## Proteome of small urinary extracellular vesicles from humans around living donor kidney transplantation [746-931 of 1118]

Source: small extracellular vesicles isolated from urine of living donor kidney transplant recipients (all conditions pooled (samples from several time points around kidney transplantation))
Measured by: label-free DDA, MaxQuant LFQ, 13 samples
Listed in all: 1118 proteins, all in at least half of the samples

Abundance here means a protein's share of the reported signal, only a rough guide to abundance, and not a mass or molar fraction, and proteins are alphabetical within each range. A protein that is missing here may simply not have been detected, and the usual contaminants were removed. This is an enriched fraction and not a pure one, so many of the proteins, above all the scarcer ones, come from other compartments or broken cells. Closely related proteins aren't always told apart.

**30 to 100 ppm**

| gene | accession | description | known location |
| --- | --- | --- | --- |
| ACY3 | Q96HD9 | N-acyl-aromatic-L-amino acid amidohydrolase (carboxylate-forming) | apical cell membrane and cytoplasm |
| ADAM9 | Q13443 | Disintegrin and metalloproteinase domain-containing protein 9 | cell membrane and secreted |
| ADGRG1 | Q9Y653 | Adhesion G-protein coupled receptor G1 | cell membrane and secreted |
| AK1 | P00568 | Adenylate kinase isoenzyme 1 | cytoplasm |
| AKR1D1 | P51857 | Aldo-keto reductase family 1 member D1 | cytoplasm |
| AKR7A2 | O43488 | Aflatoxin B1 aldehyde reductase member 2 | mitochondrion and Golgi |
| ALDH3B1 | P43353 | Aldehyde dehydrogenase family 3 member B1 | cell membrane |
| ANG | P03950 | Angiogenin | secreted and nucleus |
| AP2A2 | O94973 | AP-2 complex subunit alpha-2 | cell membrane and membrane |
| AP2B1 | P63010 | AP-2 complex subunit beta | cell membrane and membrane |
| AP2M1 | Q96CW1 | AP-2 complex subunit mu | cell membrane and membrane |
| APEH | P13798 | Acylamino-acid-releasing enzyme | cytoplasm |
| APLP2 | Q06481 | Amyloid beta precursor like protein 2 | cell membrane and nucleus |
| APOA2 | P02652 | Apolipoprotein A-II | secreted |
| APP | P05067 | Amyloid-beta precursor protein | cell membrane and membrane |
| AQP7 | O14520 | Aquaporin-7 | cell membrane and cytoplasmic vesicle membrane |
| ARPC2 | O15144 | Actin-related protein 2/3 complex subunit 2 | cytoplasm and cytoskeleton |
| ARPC4 | P59998 | Actin-related protein 2/3 complex subunit 4 | cytoplasm and cytoskeleton |
| ATIC | P31939 | Bifunctional purine biosynthesis protein ATIC | cytoplasm and cytosol |
| ATP5F1A | P25705 | ATP synthase F(1) complex subunit alpha, mitochondrial | mitochondrion and cell membrane |
| ATP5F1B | P06576 | ATP synthase F(1) complex subunit beta, mitochondrial | mitochondrion |
| ATP6AP1 | Q15904 | V-type proton ATPase subunit S1 | endoplasmic reticulum and cytoplasmic vesicle |
| ATP6V1C1 | P21283 | V-type proton ATPase subunit C 1 | cytoplasmic vesicle and secretory vesicle |
| ATP6V1D | Q9Y5K8 | V-type proton ATPase subunit D | membrane and cytoplasmic vesicle |
| C5 | P01031 | Complement C5 | secreted and target cell membrane |
| C7 | P10643 | Complement component C7 | secreted and target cell membrane |
| CAMP | P49913 | Cathelicidin antimicrobial peptide | secreted and vesicle |
| CAP1 | Q01518 | Adenylyl cyclase-associated protein 1 | cell membrane |
| CAPNS1 | P04632 | Calpain small subunit 1 | cytoplasm and cell membrane |
| CCT5 | P48643 | T-complex protein 1 subunit epsilon | cytoplasm and cytoskeleton |
| CD84 | Q9UIB8 | SLAM family member 5 | cell membrane |
| CDHR5 | Q9HBB8 | Cadherin-related family member 5 | apical cell membrane and cell projection |
| CHMP3 | Q9Y3E7 | Charged multivesicular body protein 3 | cytoplasm and cytosol |
| CILK1 | Q9UPZ9 | Serine/threonine-protein kinase ICK | nucleus and cytoplasm |
| CLTRN | Q9HBJ8 | Collectrin | cell membrane |
| CNTN1 | Q12860 | Contactin-1 | cell membrane |
| COBLL1 | Q53SF7 | Cordon-bleu protein-like 1 |  |
| COMT | P21964 | Catechol O-methyltransferase | cytoplasm and cell membrane |
| CORO1B | Q9BR76 | Coronin-1B | cytoplasm and cytoskeleton |
| CPNE5/CPNE9 | Q9HCH3 | Copine-5 | perikaryon and cell projection |
| CRYAB | P02511 | Alpha-crystallin B chain | cytoplasm and nucleus |
| CSNK1G1 | Q9HCP0 | Casein kinase I isoform gamma-1 | cytoplasm |
| CSTB | P04080 | Cystatin-B | cytoplasm and nucleus |
| CTSG | P08311 | Cathepsin G | cell membrane and cytoplasmic granule |
| CTSZ | Q9UBR2 | Cathepsin Z | lysosome |
| CYFIP2 | Q96F07 | Cytoplasmic FMR1-interacting protein 2 | cytoplasm and nucleus |
| DBI | P07108 | Acyl-CoA-binding protein | endoplasmic reticulum and Golgi |
| DDX18 | Q9NVP1 | ATP-dependent RNA helicase DDX18 | nucleus and nucleolus |
| DHX15 | O43143 | ATP-dependent RNA helicase DHX15 | nucleus and nucleolus |
| DNAJA1 | P31689 | DnaJ homolog subfamily A member 1 | membrane and cytoplasm |
| DNAJA2 | O60884 | DnaJ homolog subfamily A member 2 | membrane |
| DNM2 | P50570 | Dynamin-2 | cytoplasm and cytoskeleton |
| DPYS | Q14117 | Dihydropyrimidinase |  |
| DYRK2 | Q92630 | Dual specificity tyrosine-phosphorylation-regulated kinase 2 | cytoplasm and nucleus |
| EIF4A1 | P60842 | Eukaryotic initiation factor 4A-I | cytoplasm and perinuclear region |
| ENPP3 | O14638 | Ectonucleotide pyrophosphatase/phosphodiesterase family member 3 | cell membrane and apical cell membrane |
| EPCAM | P16422 | Epithelial cell adhesion molecule | lateral cell membrane and cell junction |
| EPHB4 | P54760 | Ephrin type-B receptor 4 | cell membrane |
| EPHB6 | O15197 | Ephrin type-B receptor 6 | membrane and secreted |
| FABP3 | P05413 | Fatty acid-binding protein, heart | cytoplasm |
| FAT4 | Q6V0I7 | Protocadherin Fat 4 | membrane |
| FBLN1 | P23142 | Fibulin-1 | secreted and extracellular space |
| FBLN5 | Q9UBX5 | Fibulin-5 | secreted and extracellular space |
| FOLH1/FOLH1B | Q04609 | Glutamate carboxypeptidase 2 | cell membrane and cytoplasm |
| GALK1 | P51570 | Galactokinase |  |
| GALM | Q96C23 | Galactose mutarotase | cytoplasm |
| GBE1 | Q04446 | 1,4-alpha-glucan-branching enzyme |  |
| GDI1 | P31150 | Rab GDP dissociation inhibitor alpha | cytoplasm and Golgi |
| GGACT | Q9BVM4 | Gamma-glutamylaminecyclotransferase |  |
| GIPC1 | O14908 | PDZ domain-containing protein GIPC1 | cytoplasm and membrane |
| GIPC2 | Q8TF65 | PDZ domain-containing protein GIPC2 | cytoplasm |
| GLO1 | Q04760 | Lactoylglutathione lyase |  |
| GLOD4 | Q9HC38 | Glyoxalase domain-containing protein 4 | mitochondrion |
| GM2A | P17900 | Ganglioside GM2 activator | lysosome |
| GPC4 | O75487 | Glypican-4 | cell membrane and secreted |
| GPT | P24298 | Alanine aminotransferase 1 | cytoplasm |
| H2AC6/H2AC25/H2AC4 | Q93077 | Histone H2A type 1-C | nucleus and chromosome |
| HAGH | Q16775 | Hydroxyacylglutathione hydrolase, mitochondrial | mitochondrion and cytoplasm |
| HBD | P02042 | Hemoglobin subunit delta |  |
| HEBP1 | Q9NRV9 | Heme-binding protein 1 | cytoplasm |
| HGS | O14964 | Hepatocyte growth factor-regulated tyrosine kinase substrate | cytoplasm and early endosome membrane |
| HINT1 | P49773 | Adenosine 5'-monophosphoramidase HINT1 | cytoplasm and nucleus |
| HLA-B | P01889 | HLA class I histocompatibility antigen, B alpha chain | cell membrane and endoplasmic reticulum |
| HNRNPA3 | P51991 | Heterogeneous nuclear ribonucleoprotein A3 | nucleus |
| HSPA4 | P34932 | Heat shock 70 kDa protein 4 | cytoplasm |
| HSPD1 | P10809 | 60 kDa heat shock protein, mitochondrial | mitochondrion |
| IGHV1-18/IGHV1-2 | A0A0C4DH31 | Immunoglobulin heavy variable 1-18 | secreted and cell membrane |
| IGHV3-15 | A0A0B4J1V0 | Immunoglobulin heavy variable 3-15 | secreted and cell membrane |
| IGKV2-24 | A0A0C4DH68 | Immunoglobulin kappa variable 2-24 | secreted and cell membrane |
| ITCH | Q96J02 | E3 ubiquitin-protein ligase Itchy homolog | cell membrane and cytoplasm |
| ITM2C | Q9NQX7 | Integral membrane protein 2C | lysosome and cell membrane |
| KIFAP3 | Q92845 | Kinesin-associated protein 3 |  |
| KPNB1 | Q14974 | Importin subunit beta-1 | cytoplasm and nucleus |
| KRT8 | P05787 | Keratin, type II cytoskeletal 8 | cytoplasm and nucleus |
| LAMA5 | O15230 | Laminin subunit alpha-5 | secreted and extracellular space |
| LAMC1 | P11047 | Laminin subunit gamma-1 | secreted and extracellular space |
| LAP3 | P28838 | Cytosol aminopeptidase | cytoplasm |
| LASP1 | Q14847 | LIM and SH3 domain protein 1 | cytoplasm and cell cortex |
| LBP | P18428 | Lipopolysaccharide-binding protein | secreted and cytoplasmic granule membrane |
| LCAT | P04180 | Phosphatidylcholine-sterol acyltransferase | secreted |
| LMBRD1 | Q9NUN5 | Lysosomal cobalamin transport escort protein LMBD1 | endoplasmic reticulum and lysosome |
| LRRC15 | Q8TF66 | Leucine-rich repeat-containing protein 15 | cell membrane |
| LRRC57 | Q8N9N7 | Leucine-rich repeat-containing protein 57 | membrane |
| MAN1C1 | Q9NR34 | Mannosyl-oligosaccharide 1,2-alpha-mannosidase IC | Golgi |
| MAN2A1 | Q16706 | Alpha-mannosidase 2 | Golgi |
| MARCKS | P29966 | Myristoylated alanine-rich C-kinase substrate | cell membrane and cytoplasm |
| MAT2B | Q9NZL9 | Methionine adenosyltransferase 2 subunit beta |  |
| MFGE8 | Q08431 | Lactadherin | membrane and secreted |
| MINK1 | Q8N4C8 | Misshapen-like kinase 1 | cytoplasm and postsynaptic density |
| MOB1A/MOB1B | Q9H8S9 | MOB kinase activator 1A |  |
| MPO | P05164 | Myeloperoxidase | lysosome |
| MUC20 | Q8N307 | Mucin-20 | secreted and apical cell membrane |
| MUC6 | Q6W4X9 | Mucin-6 | secreted |
| MVB12B | Q9H7P6 | Multivesicular body subunit 12B | endosome and late endosome membrane |
| MYOF | Q9NZM1 | Myoferlin | cell membrane and nucleus |
| NCKAP1 | Q9Y2A7 | Nck-associated protein 1 | cell membrane and cell projection |
| NECTIN4 | Q96NY8 | Nectin-4 | cell membrane and cell junction |
| NEDD4L | Q96PU5 | E3 ubiquitin-protein ligase NEDD4-like | cytoplasm and Golgi |
| NFASC | O94856 | Neurofascin | cell membrane and cell junction |
| NIT2 | Q9NQR4 | Omega-amidase NIT2 | cytoplasm |
| NME2/NME2P1 | P22392 | Nucleoside diphosphate kinase B | cytoplasm and cell projection |
| NPEPPS | P55786 | Puromycin-sensitive aminopeptidase | cytoplasm and cytosol |
| NSF | P46459 | Vesicle-fusing ATPase | cytoplasm |
| NT5C | Q8TCD5 | 5'(3')-deoxyribonucleotidase, cytosolic type | cytoplasm |
| OTUB1 | Q96FW1 | Ubiquitin thioesterase OTUB1 | cytoplasm |
| PACSIN2 | Q9UNF0 | Protein kinase C and casein kinase substrate in neurons protein 2 | cytoplasm and cytoskeleton |
| PCDH12 | Q9NPG4 | Protocadherin-12 | cell membrane and cell junction |
| PCDHGC3 | Q9UN70 | Protocadherin gamma-C3 | cell membrane |
| PDIA3 | P30101 | Protein disulfide-isomerase A3 | endoplasmic reticulum and melanosome |
| PFKL | P17858 | ATP-dependent 6-phosphofructokinase, liver type | cytoplasm |
| PHB1 | P35232 | Prohibitin 1 | mitochondrion and nucleus |
| PIK3IP1 | Q96FE7 | Phosphoinositide-3-kinase-interacting protein 1 | cell membrane |
| PKLR | P30613 | Pyruvate kinase PKLR |  |
| PLD3 | Q8IV08 | 5'-3' exonuclease PLD3 | endoplasmic reticulum and lysosome |
| PNP | P00491 | Purine nucleoside phosphorylase | cytoplasm |
| PPP1CB | P62140 | Serine/threonine-protein phosphatase PP1-beta catalytic subunit | cytoplasm and nucleus |
| PRCP | P42785 | Lysosomal Pro-X carboxypeptidase | lysosome |
| PRKACA | P17612 | cAMP-dependent protein kinase catalytic subunit alpha | cytoplasm and cell membrane |
| PRKCA | P17252 | Protein kinase C alpha type | cytoplasm and cell membrane |
| PRKCD | Q05655 | Protein kinase C delta type | cytoplasm and perinuclear region |
| PTER | Q96BW5 | N-acetyltaurine hydrolase | cytoplasm and cytosol |
| PTPN23 | Q9H3S7 | Tyrosine-protein phosphatase non-receptor type 23 | nucleus and cytoplasm |
| PVR | P15151 | Poliovirus receptor | cell membrane and secreted |
| QDPR | P09417 | Dihydropteridine reductase |  |
| QPRT | Q15274 | Nicotinate-nucleotide pyrophosphorylase [carboxylating] |  |
| RAB13 | P51153 | Ras-related protein Rab-13 | cell membrane and cytoplasmic vesicle membrane |
| RAB29 | O14966 | Ras-related protein Rab-7L1 | cell membrane and cytoplasm |
| RAB8B | Q92930 | Ras-related protein Rab-8B | cell membrane and cytoplasmic vesicle |
| RAP1A | P62834 | Ras-related protein Rap-1A | cell membrane and cytoplasm |
| RAP2B | P61225 | Ras-related protein Rap-2b | recycling endosome membrane |
| RPL19 | P84098 | Large ribosomal subunit protein eL19 | cytoplasm |
| RPS9 | P46781 | Small ribosomal subunit protein uS4 | cytoplasm and nucleus |
| RTN4RL2 | Q86UN3 | Reticulon-4 receptor-like 2 | cell membrane and membrane raft |
| SDF4 | Q9BRK5 | 45 kDa calcium-binding protein | Golgi and cytoplasm |
| SERPINB6 | P35237 | Serpin B6 | cytoplasm |
| SERPIND1 | P05546 | Heparin cofactor 2 |  |
| SFRP1 | Q8N474 | Secreted frizzled-related protein 1 | secreted |
| SIRPA/SIRPB1 | P78324 | Tyrosine-protein phosphatase non-receptor type substrate 1 | membrane |
| SLC13A3 | Q8WWT9 | Na(+)/dicarboxylate cotransporter 3 | cell membrane |
| SLC17A3 | O00476 | Sodium-dependent phosphate transport protein 4 | endoplasmic reticulum and cell membrane |
| SLC22A12 | Q96S37 | Solute carrier family 22 member 12 | apical cell membrane |
| SLC2A9 | Q9NRM0 | Solute carrier family 2, facilitated glucose transporter member 9 | cell membrane and basolateral cell membrane |
| SLC4A1 | P02730 | Band 3 anion transport protein | cell membrane and basolateral cell membrane |
| SLC5A1 | P13866 | Sodium/glucose cotransporter 1 | apical cell membrane |
| SLC5A8 | Q8N695 | Sodium-coupled monocarboxylate transporter 1 | apical cell membrane |
| SNF8 | Q96H20 | Vacuolar-sorting protein SNF8 | cytoplasm and endosome membrane |
| SORL1 | Q92673 | Sortilin-related receptor | Golgi and endosome membrane |
| STXBP4 | Q6ZWJ1 | Syntaxin-binding protein 4 | cytoplasm |
| TACSTD2 | P09758 | Tumor-associated calcium signal transducer 2 | membrane |
| TAGLN2 | P37802 | Transgelin-2 |  |
| TBC1D10A | Q9BXI6 | TBC1 domain family member 10A | cell projection and microvillus |
| TMEM256 | Q8N2U0 | Transmembrane protein 256 | membrane |
| TMEM30A | Q9NV96 | Cell cycle control protein 50A | membrane and cell membrane |
| TMEM52B | Q4KMG9 | Transmembrane protein 52B | membrane |
| TOGARAM1 | Q9Y4F4 | TOG array regulator of axonemal microtubules protein 1 | cell projection and cilium |
| TOM1 | O60784 | Target of Myb1 membrane trafficking protein | cytoplasm and endosome membrane |
| TRA2B | P62995 | Transformer-2 protein homolog beta | nucleus |
| TRHDE | Q9UKU6 | Thyrotropin-releasing hormone-degrading ectoenzyme | membrane |
| UBTD1 | Q9HAC8 | Ubiquitin domain-containing protein 1 |  |
| USP5 | P45974 | Ubiquitin carboxyl-terminal hydrolase 5 | cytoplasm and stress granule |
| VCL | P18206 | Vinculin | cell membrane and cell junction |
| VTCN1 | Q7Z7D3 | V-set domain-containing T-cell activation inhibitor 1 | cell membrane |
| VWA1 | Q6PCB0 | von Willebrand factor A domain-containing protein 1 | secreted and extracellular space |
| WASF2 | Q9Y6W5 | Actin-binding protein WASF2 | cytoplasm and cytoskeleton |
| WASL | O00401 | Actin nucleation-promoting factor WASL | cytoplasm and cytoskeleton |
| YWHAH | Q04917 | 14-3-3 protein eta |  |